## purD (Phosphoribosylamine--glycine ligase) in Escherichia coli

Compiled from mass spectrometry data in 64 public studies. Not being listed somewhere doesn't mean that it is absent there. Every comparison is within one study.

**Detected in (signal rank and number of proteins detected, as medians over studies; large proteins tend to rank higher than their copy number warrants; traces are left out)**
  biofilm  rank 500 of 2100 (2 studies, 460 to 540)
  cultured cells  rank 470 of 1700 (55 studies, middle half 330 to 1000)
  cultured cells (Escherichia coli with Escherichia virus T7)  rank 1000 of 2700 (1 study)
  cultured cells (Escherichia coli with Eggerthella lenta)  rank 720 of 1300 (1 study)
  SNU-C5 cells (Homo sapiens with Escherichia coli)  rank 3500 of 9100 (1 study)
  biofilm (Proteus mirabilis with Escherichia coli)  rank 3600 of 5300 (1 study)

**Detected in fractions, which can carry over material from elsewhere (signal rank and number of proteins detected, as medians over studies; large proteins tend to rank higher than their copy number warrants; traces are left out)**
  cultured cells, OOPS interphase  rank 170 of 1100 (1 study)
  culture medium (Escherichia phage lambda with Escherichia coli)  rank 200 of 1500 (1 study)
  cultured cells, soluble fraction  rank 350 of 2100 (1 study)
  cultured cells, protein aggregates  rank 690 of 2400 (1 study)

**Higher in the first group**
  90 min outgrowth vs stationary phase (0 min) [Escherichia coli K-12 cells growing in LB]: 3.7-fold (n=2)
  exponential phase vs lag phase [Escherichia coli K-12 DH5α cells grown in M9LB medium]: 1.5-fold (n=3)
  exponential phase vs lag phase [OOPS interphase (protein-RNA adducts) from UV-cross-linked Escherichia coli K-12 DH5α cells grown in M9LB medium]: 1.3-fold (n=3)
  5x rnpA49 amplification vs rnpA49 parent, both at 30 C [Escherichia coli K-12 MG1655 cultures]: 1.6-fold (n=2)
  5x rnpA49 amplification vs rnpA49 parent, both at 40 C [Escherichia coli K-12 MG1655 cultures]: 1.8-fold (n=2)
  tusA deletion vs wild type [Escherichia coli BW25113 cells grown anaerobically in LB with nitrate]: 1.5-fold (n=3)
  2,2'-dipyridyl (iron chelation) vs no chelator, in tusA deletion [Escherichia coli BW25113 cells grown anaerobically in LB with nitrate]: 1.5-fold (n=3)
  glucose plus casamino acids vs glucose only, wild type [Escherichia coli BW25113 cells grown in M9 minimal medium]: 2-fold (n=3)
  glucose plus casamino acids vs glucose only, strain LY177 [Escherichia coli cells grown in M9 minimal medium]: 1.6-fold (n=3)
  EPEC-0 infection (2 h) vs uninfected [human SNU-C5 colorectal cancer cells]: 7.3-fold (n=2)
  EPEC-1 infection (2 h) vs uninfected [human SNU-C5 colorectal cancer cells]: 33-fold (n=2)
  EPEC-2 infection (2 h) vs uninfected [human SNU-C5 colorectal cancer cells]: 30-fold (n=2)
  EPEC-1 TirAA infection (2 h) vs uninfected [human SNU-C5 colorectal cancer cells]: 42-fold (n=2)

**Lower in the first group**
  TMN vs water control [biofilms of Escherichia coli strain Ec223]: 1.6-fold (n=4)
  human serum vs RPMI medium, 2 h [Escherichia coli clinical strain B36 cells]: 5.4-fold (n=6)
  human serum vs RPMI medium, 2 h [Escherichia coli clinical strain MS14384 cells]: 2.8-fold (n=6)
  human serum vs RPMI medium, 2 h [Escherichia coli clinical strain MS14387 cells]: 5.4-fold (n=6)
  sdsR deletion vs wild type [Escherichia coli K-12 MG1655 cells grown in Gutnick minimal medium and nitrogen-starved for 24 h]: 1.4-fold (n=3)
  nitroxoline-resistant mutant M10 vs wild type [Escherichia coli ATCC 25922 grown to early stationary phase in Mueller-Hinton broth]: 1.6-fold (n=4)
  argR deletion vs wild type, both in glucose plus casamino acids [Escherichia coli BW25113 cells grown in M9 minimal medium]: 1.6-fold (n=3)
  Resc4 expression vs natural metC expression [soluble fraction of E. coli delta metC cells grown in minimal medium to stationary phase]: 1.6-fold (n=3)